Rhodotorula toruloides RHTO_03493 – Cytochrome oxidase complex assembly protein

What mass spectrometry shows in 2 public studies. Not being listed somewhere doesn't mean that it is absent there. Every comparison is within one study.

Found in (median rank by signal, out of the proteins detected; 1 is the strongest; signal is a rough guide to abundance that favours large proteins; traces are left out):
• cultured cells | no. 1500 of 2600 (2 studies, 1300 to 1600)

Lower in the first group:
• Rhodotorula toruloides cells grown on xylose in batch bioreactors | 120 h stationary phase vs 48 h exponential phase | 2× (n=3)
• Rhodotorula toruloides cells grown on xylose in batch bioreactors | 168 h late stationary phase vs 48 h exponential phase | 2× (n=3)